**Adss2 – Adenylosuccinate synthetase isozyme 2, Mus musculus [P46664] (entries 1 to 215 of 430)**

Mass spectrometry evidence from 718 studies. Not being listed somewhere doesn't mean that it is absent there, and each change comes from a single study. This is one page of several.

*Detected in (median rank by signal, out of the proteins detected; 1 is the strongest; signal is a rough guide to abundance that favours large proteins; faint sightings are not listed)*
mini-oocytes  rank 61 of 6000 (1 study)
late 1-cell embryo  rank 66 of 5200 (2 studies, 61 to 71)
late 2-cell embryo  rank 72 of 5200 (2 studies, 65 to 80)
MII oocytes  rank 65 of 3800 (4 studies, 58 to 94)
germinal vesicle oocytes  rank 71 of 3800 (2 studies, 39 to 100)
full-grown oocytes  rank 88 of 3200 (2 studies, 73 to 100)
oocytes and preimplantation embryos  rank 100 of 2600 (1 study)
1-cell embryo  rank 96 of 2000 (2 studies, 78 to 110)
8-cell embryo  rank 99 of 1900 (4 studies, 79 to 120)
oocytes  rank 110 of 2000 (7 studies, 58 to 250)
4-cell embryo  rank 98 of 1700 (4 studies, 64 to 120)
2-cell embryo  rank 110 of 1800 (2 studies, 82 to 140)
metaphase II oocytes  rank 110 of 1600 (1 study)
activated CD4+ T cells  rank 220 of 4600 (2 studies, 210 to 220)
morula  rank 160 of 2400 (4 studies, 86 to 170)
lung adenocarcinoma cells  rank 240 of 5500 (1 study)
embryo  rank 280 of 5400 (2 studies, 56 to 500)
AML12 cells  rank 290 of 5600 (2 studies)
IMG microglial cells  rank 340 of 7700 (2 studies, 210 to 480)
blastocyst  rank 250 of 4200 (5 studies, 190 to 600)
Hepa 1-6 cells  rank 370 of 7800 (1 study)
tear fluid  rank 160 of 1300 (2 studies, 140 to 190)
nucleus pulposus  rank 300 of 4300 (1 study)
pluripotent stem cells  rank 400 of 7000 (1 study)
T-cell blasts  rank 320 of 4100 (1 study)
hepatoma cells  rank 460 of 8600 (1 study)
Pfa1 cells  rank 370 of 4100 (1 study)
C2C12 cells  rank 470 of 6100 (2 studies, 420 to 510)
midbrain  rank 440 of 5100 (1 study)
bone marrow inflammatory monocytes  rank 500 of 6700 (1 study)
iKras PDAC cells  rank 460 of 5100 (1 study)
BMA3.1A7 cells  rank 490 of 5500 (1 study)
leukemia stem cells  rank 510 of 6100 (2 studies, 370 to 650)
cortical thymic epithelial cells  rank 360 of 2900 (1 study)
liver sinusoidal endothelial cells  rank 540 of 6500 (1 study)
LLC cells  rank 500 of 5500 (1 study)
CGR8 cells  rank 520 of 6000 (1 study)
preCFU-E bone marrow progenitors  rank 460 of 4400 (1 study)
AML cells  rank 510 of 5600 (1 study)
blood progenitor cells  rank 630 of 8300 (1 study)
gonadal white adipocytes  rank 610 of 7600 (1 study)
Ba/F3 cells  rank 490 of 4900 (3 studies, 350 to 660)
muscle satellite cells  rank 360 of 2700 (1 study)
embryonic stem cells  rank 500 of 5000 (25 studies, middle half 370 to 590)
J774A.1 cells  rank 400 of 3200 (2 studies, 260 to 550)
Hoxb8-derived macrophages  rank 540 of 5100 (2 studies, 350 to 730)
spermatogonia  rank 580 of 5900 (2 studies, 340 to 830)
retinal progenitor cells  rank 520 of 4700 (1 study)
small cell lung cancer cells  rank 580 of 5700 (1 study)
gastruloids  rank 570 of 5000 (1 study)
activated B cells  rank 720 of 7800 (2 studies, 630 to 810)
cytotoxic T cells  rank 660 of 6600 (5 studies, 590 to 940)
bEnd.3 cells  rank 600 of 5300 (2 studies, 580 to 620)
thymus  rank 730 of 7800 (3 studies, 580 to 1100)
peritoneal macrophages  rank 690 of 6800 (1 study)
neocortex  rank 600 of 5100 (1 study)
large intestine  rank 720 of 7300 (1 study)
lineage-negative bone marrow cells  rank 540 of 4000 (1 study)
LM3 cells  rank 660 of 5800 (1 study)
Th2 cells  rank 740 of 7200 (2 studies, 130 to 1400)
bone marrow pro/pre-B cells  rank 570 of 4200 (1 study)
preMegE bone marrow progenitors  rank 570 of 4200 (1 study)
neuroblastoma tumor  rank 810 of 8200 (2 studies, 660 to 950)
lymph node T cells  rank 750 of 7000 (1 study)
RAW264.7 cells (Mus musculus with Streptococcus suis)  rank 480 of 2800 (1 study)
somites  rank 780 of 7500 (1 study)
T cells  rank 710 of 6100 (3 studies, 700 to 750)
neural stem cells  rank 580 of 4000 (3 studies, 67 to 1700)
pancreatic cancer organoids  rank 650 of 5100 (1 study)
skin fibroblasts  rank 670 of 5400 (1 study)
lung fibroblasts  rank 770 of 7100 (1 study)
posterior presomitic mesoderm  rank 810 of 7400 (1 study)
forearm bone  rank 760 of 6400 (1 study)
anterior presomitic mesoderm  rank 840 of 7500 (1 study)
CLU177 cells  rank 630 of 4100 (1 study)
BV-2 cells  rank 760 of 6000 (5 studies, 610 to 960)
embryonic fibroblasts  rank 690 of 5000 (25 studies, middle half 470 to 1100)
head  rank 750 of 5800 (1 study)
B16-F10 cells  rank 850 of 7400 (1 study)
natural killer cells  rank 680 of 4600 (2 studies, 610 to 740)
bone marrow monocytes  rank 650 of 4100 (1 study)
spinal cord neural stem cells  rank 740 of 5400 (1 study)
C2C12 myoblasts  rank 420 of 1700 (1 study)
CD8+ T cells  rank 820 of 6500 (15 studies, middle half 600 to 940)
TtT/GF cells  rank 460 of 2000 (1 study)
NIH-3T3 cells  rank 680 of 4300 (9 studies, middle half 590 to 750)
fetal liver HSPCs  rank 650 of 3800 (1 study)
macrophages  rank 790 of 5500 (2 studies, 630 to 950)
MutuDC cells  rank 860 of 6400 (1 study)
ventral tegmental area  rank 610 of 3200 (1 study)
RIL-175 cells  rank 470 of 1900 (1 study)
calvaria  rank 730 of 4600 (1 study)
immortalized bone marrow-derived macrophages  rank 720 of 4400 (5 studies, 340 to 960)
femur  rank 860 of 6200 (1 study)
RAW264.7 cells  rank 680 of 3800 (6 studies, 350 to 1400)
mIMCD-3 cells  rank 790 of 5100 (2 studies, 780 to 810)
immortalized macrophages  rank 650 of 3400 (2 studies, 640 to 660)
pelvis  rank 870 of 6100 (1 study)
stomach  rank 1000 of 7700 (3 studies, 700 to 1700)
Th17 cells  rank 770 of 4600 (2 studies, 670 to 880)
J774A.1 cells (Mus musculus with Mycobacterium smegmatis)  rank 240 of 430 (1 study)
B16 cells  rank 860 of 5600 (1 study)
pre-B cells  rank 630 of 3000 (2 studies, 620 to 640)
prefrontal cortex  rank 820 of 5100 (3 studies, 760 to 1300)
dentate gyrus  rank 720 of 3800 (2 studies, 570 to 860)
activated splenocytes  rank 840 of 5000 (1 study)
preosteoclasts  rank 900 of 5600 (1 study)
CD4+ T cells  rank 950 of 6100 (9 studies, middle half 820 to 1200)
spermatocytes  rank 1000 of 7000 (1 study)
bone marrow-derived macrophages  rank 730 of 3500 (12 studies, middle half 500 to 790)
NCU10K cells  rank 740 of 3600 (1 study)
lung tumor  rank 880 of 5000 (2 studies, 790 to 960)
MPC3 cells  rank 630 of 2500 (1 study)
neural progenitor cells  rank 850 of 4600 (2 studies, 610 to 1100)
CT26 cells  rank 580 of 2100 (1 study)
small intestine  rank 990 of 6000 (2 studies, 540 to 1400)
hematopoietic progenitor cells  rank 1000 of 6600 (1 study)
naive CD4+ T cells  rank 750 of 3500 (4 studies, 400 to 970)
tenocytes  rank 1000 of 6200 (1 study)
spinal cord macrophages  rank 1200 of 8400 (1 study)
bone marrow neutrophils  rank 790 of 3700 (4 studies, 350 to 990)
sciatic nerve  rank 960 of 5500 (6 studies, 740 to 1200)
osteoclasts  rank 760 of 3400 (1 study)
intestinal epithelial cells  rank 1100 of 7300 (1 study)
spleen  rank 1100 of 6600 (11 studies, middle half 930 to 1500)
spleen T cells  rank 770 of 3300 (1 study)
cortico-hippocampal neurons  rank 840 of 3800 (1 study)
pancreatic epithelial cells  rank 1000 of 5400 (1 study)
thoracic aorta  rank 1200 of 7900 (1 study)
calvarial osteoblasts  rank 960 of 4800 (1 study)
cerebral cortex  rank 950 of 4800 (14 studies, middle half 920 to 1500)
cortical cultures  rank 900 of 4200 (1 study)
cardiac outflow tract  rank 1100 of 6200 (1 study)
lung tumor-derived cells  rank 600 of 1800 (1 study)
blood myeloid cells  rank 1100 of 6000 (1 study)
frontal cortex  rank 1000 of 5400 (2 studies, 920 to 1100)
Paneth cells (Mus musculus with Salmonella enterica)  rank 950 of 4600 (1 study)
peritoneal exudate cells  rank 970 of 4700 (1 study)
pericytes  rank 1000 of 5000 (1 study)
embryonic cerebral cortex  rank 1100 of 6200 (2 studies, 680 to 1600)
primary myoblasts  rank 1000 of 5000 (2 studies, 690 to 1300)
renal proximal tubule cells  rank 650 of 2000 (1 study)
round spermatids  rank 1100 of 6100 (2 studies, 1100 to 1200)
synovial fluid  rank 640 of 2000 (1 study)
paw skin  rank 1200 of 6900 (2 studies, 1100 to 1400)
glomeruli  rank 1400 of 9700 (1 study)
fibroblasts  rank 1200 of 6400 (2 studies, 920 to 1400)
bone marrow  rank 970 of 4400 (4 studies, 320 to 1300)
MEF cells  rank 1000 of 5100 (1 study)
KPK cells  rank 890 of 3700 (1 study)
cultured microglia  rank 1200 of 7000 (1 study)
hippocampal neurons  rank 1300 of 7300 (2 studies)
cortical cultures (Mus musculus with Human alphaherpesvirus 1)  rank 970 of 4100 (1 study)
Paneth cells  rank 1000 of 4600 (1 study)
striatum  rank 1100 of 5100 (9 studies, middle half 890 to 1100)
corpus callosum  rank 1100 of 5100 (2 studies, 840 to 1300)
kidney glomerulus  rank 1400 of 8800 (1 study)
saliva  rank 800 of 2700 (1 study)
spleen B cells  rank 1200 of 5900 (2 studies, 1100 to 1300)
intestinal organoids  rank 1000 of 4600 (3 studies, 520 to 1100)
kidney tubules  rank 1200 of 6100 (2 studies, 1100 to 1300)
astrocytes  rank 1300 of 6800 (2 studies, 470 to 2100)
activated T cells  rank 740 of 2300 (1 study)
Neuro-2a cells  rank 1100 of 5200 (4 studies, 400 to 1500)
spinal cord  rank 900 of 3300 (5 studies, 530 to 1300)
spinal cord stem cell cultures  rank 1100 of 4900 (1 study)
alveolar type 2 cells  rank 980 of 3700 (1 study)
hippocampal CA pyramidal cell layer  rank 980 of 3800 (1 study)
pancreas  rank 1400 of 7400 (2 studies, 1100 to 1600)
aorta  rank 1000 of 4000 (4 studies, 890 to 2100)
hippocampus  rank 1100 of 4300 (40 studies, middle half 890 to 1300)
bone marrow-derived macrophages (Mus musculus with Mycobacterium avium)  rank 750 of 2100 (1 study)
cortical neurons  rank 1200 of 5200 (8 studies, middle half 1100 to 1600)
brain  rank 1200 of 5000 (42 studies, middle half 930 to 1500)
lung neutrophils  rank 1000 of 4000 (2 studies, 530 to 1600)
dentate gyrus granule cell layer  rank 1000 of 3700 (1 study)
thalamus  rank 1200 of 5200 (2 studies, 910 to 1500)
adipose tissue  rank 1300 of 6500 (1 study)
jejunum  rank 1100 of 4500 (4 studies, 440 to 3800)
hematopoietic stem cells  rank 660 of 1500 (3 studies, 540 to 700)
induced regulatory T cells  rank 1000 of 3800 (1 study)
gonadal adipose tissue  rank 1400 of 6400 (1 study)
kidney  rank 1200 of 5100 (24 studies, middle half 890 to 1500)
hypothalamus  rank 1100 of 3900 (9 studies, middle half 1000 to 1200)
lung  rank 1300 of 5700 (18 studies, middle half 980 to 1800)
muscle  rank 1000 of 3500 (1 study)
E0771 cells  rank 1300 of 6000 (1 study)
brainstem  rank 1200 of 5000 (2 studies, 1100 to 1300)
peritoneal mast cells  rank 1200 of 4700 (1 study)
blood plasma  rank 720 of 1700 (2 studies, 550 to 890)
forebrain  rank 1200 of 4700 (2 studies)
naive CD8+ T cells  rank 1200 of 4700 (2 studies, 990 to 1400)
ileum  rank 1400 of 6100 (1 study)
cornea  rank 550 of 1000 (2 studies, 520 to 590)
muscle stem cells  rank 1300 of 5900 (2 studies, 830 to 1900)
pancreatic cancer cells  rank 1500 of 7100 (1 study)
LSK hematopoietic stem and progenitor cells  rank 690 of 1500 (1 study)
reticulocytes  rank 800 of 2000 (1 study)
γδT17 cells  rank 1400 of 6100 (1 study)
ovary  rank 1500 of 6900 (2 studies, 1300 to 1700)
GT1-7 cells  rank 1100 of 3700 (1 study)
cortical neurons (Mus musculus with West Nile virus)  rank 1300 of 4800 (1 study)
marginal zone B cells  rank 1300 of 4900 (1 study)
splenic marginal zone B cells  rank 1300 of 4900 (1 study)
podocytes  rank 1400 of 5500 (2 studies, 460 to 2300)
gastric epithelial cells  rank 1200 of 4400 (1 study)
intestine  rank 1400 of 6000 (4 studies, 510 to 2900)
testis  rank 1400 of 5900 (7 studies, 1100 to 2000)
peripheral nerve  rank 1000 of 2900 (1 study)
cardiac endothelial cells  rank 870 of 2100 (1 study)
kidney medullary cells  rank 1200 of 4200 (1 study)
olfactory bulb  rank 1100 of 3600 (3 studies, 950 to 1300)
pancreatic islets  rank 1600 of 7200 (4 studies, 1400 to 3000)
embryo head  rank 1700 of 7400 (1 study)
bone marrow-derived dendritic cells (Mus musculus with Murine coronavirus)  rank 980 of 2600 (1 study)